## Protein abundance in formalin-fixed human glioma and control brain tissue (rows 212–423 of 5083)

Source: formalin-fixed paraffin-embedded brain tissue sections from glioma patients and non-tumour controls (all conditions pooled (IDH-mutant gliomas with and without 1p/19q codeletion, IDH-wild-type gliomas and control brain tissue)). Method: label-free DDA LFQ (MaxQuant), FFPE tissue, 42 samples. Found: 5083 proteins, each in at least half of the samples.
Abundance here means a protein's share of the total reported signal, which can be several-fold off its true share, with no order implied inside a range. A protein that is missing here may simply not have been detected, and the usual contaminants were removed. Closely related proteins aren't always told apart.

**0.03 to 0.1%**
Symbol	Accession	Name
AARS1	P49588	Alanine--tRNA ligase, cytoplasmic
ACAT1	P24752	Acetyl-CoA acetyltransferase, mitochondrial
ACTN1	P12814	Alpha-actinin-1
ACTR1A	P61163	Alpha-centractin
ADD2	P35612	Beta-adducin
ADD3	Q9UEY8	Gamma-adducin
ADH5	P11766	Alcohol dehydrogenase class-3
AHCY	P23526	Adenosylhomocysteinase
AHCYL1	O43865	S-adenosylhomocysteine hydrolase-like protein 1
AK1	P00568	Adenylate kinase isoenzyme 1
AKAP12	Q02952	A-kinase anchor protein 12
AKR1B1	P15121	Aldo-keto reductase family 1 member B1
ALDH4A1	P30038	Delta-1-pyrroline-5-carboxylate dehydrogenase, mitochondrial
ALDH5A1	P51649	Succinate-semialdehyde dehydrogenase, mitochondrial
ALDH7A1	P49419	Alpha-aminoadipic semialdehyde dehydrogenase
ALDH9A1	P49189	4-trimethylaminobutyraldehyde dehydrogenase
AMPH	P49418	Amphiphysin
ANXA1	P04083	Annexin A1
ANXA2/ANXA2P2	P07355	Annexin A2
AP2A2	O94973	AP-2 complex subunit alpha-2
AP2M1	Q96CW1	AP-2 complex subunit mu
APOE	P02649	Apolipoprotein E
ARFGEF2	Q9Y6D5	Brefeldin A-inhibited guanine nucleotide-exchange protein 2
ARHGDIA	P52565	Rho GDP-dissociation inhibitor 1
ARPC2	O15144	Actin-related protein 2/3 complex subunit 2
ARPC4	P59998	Actin-related protein 2/3 complex subunit 4
ATIC	P31939	Bifunctional purine biosynthesis protein ATIC
ATP1B2	P14415	Sodium/potassium-transporting ATPase subunit beta-2
ATP2A2	P16615	Sarcoplasmic/endoplasmic reticulum calcium ATPase 2
ATP5F1C	P36542	ATP synthase F(1) complex subunit gamma, mitochondrial
ATP5PB	P24539	ATP synthase peripheral stalk subunit b, mitochondrial
ATP5PO	P48047	ATP synthase peripheral stalk subunit OSCP, mitochondrial
ATP6V0A1	Q93050	V-type proton ATPase 116 kDa subunit a 1
ATP6V1E1	P36543	V-type proton ATPase subunit E 1
ATP6V1H	Q9UI12	V-type proton ATPase subunit H
BLVRB	P30043	Flavin reductase (NADPH)
C4A	P0C0L4	Complement C4-A
CALR	P27797	Calreticulin
CAP1	Q01518	Adenylyl cyclase-associated protein 1
CAT	P04040	Catalase
CCT2	P78371	T-complex protein 1 subunit beta
CCT3	P49368	T-complex protein 1 subunit gamma
CCT4	P50991	T-complex protein 1 subunit delta
CCT5	P48643	T-complex protein 1 subunit epsilon
CCT6A	P40227	T-complex protein 1 subunit zeta
CCT7	Q99832	T-complex protein 1 subunit eta
CLASP2	O75122	CLIP-associating protein 2
CLU	P10909	Clusterin
CNTNAP1	P78357	Contactin-associated protein 1
COL6A3	P12111	Collagen alpha-3(VI) chain
CORO1A	P31146	Coronin-1A
COX4I1	P13073	Cytochrome c oxidase subunit 4 isoform 1, mitochondrial
COX5A	P20674	Cytochrome c oxidase subunit 5A, mitochondrial
CRYM	Q14894	Ketimine reductase mu-crystallin
CSTB	P04080	Cystatin-B
CTNNA2	P26232	Catenin alpha-2
CTNNB1	P35222	Catenin beta-1
CTSD	P07339	Cathepsin D
CYB5R3	P00387	NADH-cytochrome b5 reductase 3
CYCS	P99999	Cytochrome c
CYFIP2	Q96F07	Cytoplasmic FMR1-interacting protein 2
DARS1	P14868	Aspartate--tRNA ligase, cytoplasmic
DBI	P07108	Acyl-CoA-binding protein
DCLK1	O15075	Serine/threonine-protein kinase DCLK1
DCTN1	Q14203	Dynactin subunit 1
DHX9	Q08211	ATP-dependent RNA helicase A
DLD	P09622	Dihydrolipoyl dehydrogenase, mitochondrial
DNM1L	O00429	Dynamin-1-like protein
DYNLL2	Q96FJ2	Dynein light chain 2, cytoplasmic
EEF1G	P26641	Elongation factor 1-gamma
EHD3	Q9NZN3	EH domain-containing protein 3
EIF4A1	P60842	Eukaryotic initiation factor 4A-I
EPB41L1	Q9H4G0	Band 4.1-like protein 1
EPHX1	P07099	Epoxide hydrolase 1
EZR	P15311	Ezrin
FH	P07954	Fumarate hydratase, mitochondrial
FN1	P02751	Fibronectin
GATD3	H7C2G3	Glutamine amidotransferase class 1 domain containing 3
GDI2	P50395	Rab GDP dissociation inhibitor beta
GLUL	P15104	Glutamine synthetase
GNAI2	P04899	Guanine nucleotide-binding protein G(i) subunit alpha-2
GNAQ	P50148	Guanine nucleotide-binding protein G(q) subunit alpha
GNAS	P63092	Guanine nucleotide-binding protein G(s) subunit alpha isoforms short
GPD2	P43304	Glycerol-3-phosphate dehydrogenase, mitochondrial
GSTM2	P28161	Glutathione S-transferase Mu 2
H1-0	P07305	Histone H1.0
H1-5	P16401	Histone H1.5
H2AZ2/H2AZ1	Q71UI9	Histone H2A.V
HEPACAM	Q14CZ8	Hepatic and glial cell adhesion molecule
HNRNPA1/HNRNPA1L2	P09651	Heterogeneous nuclear ribonucleoprotein A1
HNRNPA3	P51991	Heterogeneous nuclear ribonucleoprotein A3
HNRNPC	P07910	Heterogeneous nuclear ribonucleoproteins C1/C2
HNRNPD	Q14103	Heterogeneous nuclear ribonucleoprotein D0
HNRNPM	P52272	Heterogeneous nuclear ribonucleoprotein M
HNRNPR	O43390	Heterogeneous nuclear ribonucleoprotein R
HP	P00738	Haptoglobin
HP1BP3	Q5SSJ5	Heterochromatin protein 1-binding protein 3
HSD17B10	Q99714	3-hydroxyacyl-CoA dehydrogenase type-2
HSD17B4	P51659	Peroxisomal multifunctional enzyme type 2
HSPA4	P34932	Heat shock 70 kDa protein 4
HSPE1	P61604	10 kDa heat shock protein, mitochondrial
IDH3A	P50213	Isocitrate dehydrogenase [NAD] subunit alpha, mitochondrial
IGKC	P01834	Immunoglobulin kappa constant
IGSF8	Q969P0	Immunoglobulin superfamily member 8
ILF3	Q12906	Interleukin enhancer-binding factor 3
IMMT	Q16891	MICOS complex subunit MIC60
LAP3	P28838	Cytosol aminopeptidase
LGALS1	P09382	Galectin-1
LMNB1	P20700	Lamin-B1
LMNB2	J9JID7	
LRP1	Q07954	Prolow-density lipoprotein receptor-related protein 1
LRPPRC	P42704	Leucine-rich PPR motif-containing protein, mitochondrial
MACF1	Q9UPN3	Microtubule-actin cross-linking factor 1, isoforms 1/2/3/4/5
MACROH2A1	O75367	Core histone macro-H2A.1
MAG	P20916	Myelin-associated glycoprotein
MAP6	Q96JE9	Microtubule-associated protein 6
MATR3	P43243	Matrin-3
MT-CO2	P00403	Cytochrome c oxidase subunit 2
MTHFD1	P11586	C-1-tetrahydrofolate synthase, cytoplasmic
MYO5A	Q9Y4I1	Unconventional myosin-Va
NAPB	Q9H115	Beta-soluble NSF attachment protein
NCAN	O14594	Neurocan core protein
NCDN	Q9UBB6	Neurochondrin
NCKAP1	Q9Y2A7	Nck-associated protein 1
NCL	P19338	Nucleolin
NDUFA9	Q16795	NADH dehydrogenase [ubiquinone] 1 alpha subcomplex subunit 9, mitochondrial
NDUFS1	P28331	NADH-ubiquinone oxidoreductase 75 kDa subunit, mitochondrial
NEFH	P12036	Neurofilament heavy polypeptide
NNT	Q13423	NAD(P) transhydrogenase, mitochondrial
NPM1	P06748	Nucleophosmin
NRCAM	Q92823	Neuronal cell adhesion molecule
NUMA1	Q14980	Nuclear mitotic apparatus protein 1
OGDH	Q02218	2-oxoglutarate dehydrogenase complex component E1
OPA1	O60313	Dynamin-like GTPase OPA1, mitochondrial
OXCT1	P55809	Succinyl-CoA:3-ketoacid coenzyme A transferase 1, mitochondrial
P4HB	P07237	Protein disulfide-isomerase
PACSIN1	Q9BY11	Protein kinase C and casein kinase substrate in neurons protein 1
PADI2	Q9Y2J8	Protein-arginine deiminase type-2
PC	P11498	Pyruvate carboxylase, mitochondrial
PCMT1	P22061	Protein-L-isoaspartate(D-aspartate) O-methyltransferase
PDHA1	P08559	Pyruvate dehydrogenase E1 component subunit alpha, somatic form, mitochondrial
PDHB	P11177	Pyruvate dehydrogenase E1 component subunit beta, mitochondrial
PDXK	O00764	Pyridoxal kinase
PFKL	P17858	ATP-dependent 6-phosphofructokinase, liver type
PFN1	P07737	Profilin-1
PGD	P52209	6-phosphogluconate dehydrogenase, decarboxylating
PGM1	P36871	Phosphoglucomutase-1
PGRMC1	O00264	Membrane-associated progesterone receptor component 1
PRDX3	P30048	Thioredoxin-dependent peroxide reductase, mitochondrial
PSAP	P07602	Prosaposin
QDPR	P09417	Dihydropteridine reductase
RAB10	P61026	Ras-related protein Rab-10
RAB11B	Q15907	Ras-related protein Rab-11B
RAB1A	P62820	Ras-related protein Rab-1A
RAB2A	P61019	Ras-related protein Rab-2A
RAB6A	P20340	Ras-related protein Rab-6A
RAB7A	P51149	Ras-related protein Rab-7a
RAC1	P63000	Ras-related C3 botulinum toxin substrate 1
RAN	P62826	GTP-binding nuclear protein Ran
RPL4	P36578	Large ribosomal subunit protein uL4
RPS3	P23396	Small ribosomal subunit protein uS3
RPS4X	P62701	Small ribosomal subunit protein eS4, X isoform
RTN1	Q16799	Reticulon-1
RTN4	Q9NQC3	Reticulon-4
S100B	P04271	Protein S100-B
SCRN1	Q12765	Secernin-1
SDHA	P31040	Succinate dehydrogenase [ubiquinone] flavoprotein subunit, mitochondrial
SEPTIN3	Q9UH03	Neuronal-specific septin-3
SEPTIN5	Q99719	Septin-5
SEPTIN9	Q9UHD8	Septin-9
SFPQ	P23246	Splicing factor, proline- and glutamine-rich
SFXN1	Q9H9B4	Sideroflexin-1
SH3GL2	Q99962	Endophilin-A1
SIRPA	P78324	Tyrosine-protein phosphatase non-receptor type substrate 1
SIRT2	Q8IXJ6	NAD-dependent protein deacetylase sirtuin-2
SLC1A3	P43003	Excitatory amino acid transporter 1
SLC25A11	Q02978	Mitochondrial 2-oxoglutarate/malate carrier protein
SLC25A12	O75746	Electrogenic aspartate/glutamate antiporter SLC25A12, mitochondrial
SLC25A3	Q00325	Solute carrier family 25 member 3
SLC3A2	P08195	Amino acid transporter heavy chain SLC3A2
SLC4A1	P02730	Band 3 anion transport protein
SLC4A4	Q9Y6R1	Electrogenic sodium bicarbonate cotransporter 1
SNAP91	O60641	Clathrin coat assembly protein AP180
SNCB	Q16143	Beta-synuclein
SOD1	P00441	Superoxide dismutase [Cu-Zn]
SOD2	P04179	Superoxide dismutase [Mn], mitochondrial
SPTBN2	O15020	Spectrin beta chain, non-erythrocytic 2
STIP1	P31948	Stress-induced-phosphoprotein 1
STMN1	P16949	Stathmin
STX1A	Q16623	Syntaxin-1A
SYNJ1	O43426	Synaptojanin-1
SYT1	P21579	Synaptotagmin-1
TALDO1	P37837	Transaldolase
TCP1	P17987	T-complex protein 1 subunit alpha
TDRD7	Q8NHU6	Tudor domain-containing protein 7
THY1	P04216	Thy-1 membrane glycoprotein
TMSB4X	P62328	Thymosin beta-4
TUBA1B	P68363	Tubulin alpha-1B chain
TXN	P10599	Thioredoxin
UBE2N	P61088	Ubiquitin-conjugating enzyme E2 N
USP5	P45974	Ubiquitin carboxyl-terminal hydrolase 5
VAMP2	P63027	Vesicle-associated membrane protein 2
VAPA	Q9P0L0	Vesicle-associated membrane protein-associated protein A
VAT1	Q99536	Synaptic vesicle membrane protein VAT-1 homolog
VCL	P18206	Vinculin
VPS35	Q96QK1	Vacuolar protein sorting-associated protein 35
VSNL1	P62760	Visinin-like protein 1
WDR1	O75083	WD repeat-containing protein 1
XRCC5	P13010	X-ray repair cross-complementing protein 5
XRCC6	P12956	X-ray repair cross-complementing protein 6
YWHAH	Q04917	14-3-3 protein eta
YWHAQ	P27348	14-3-3 protein theta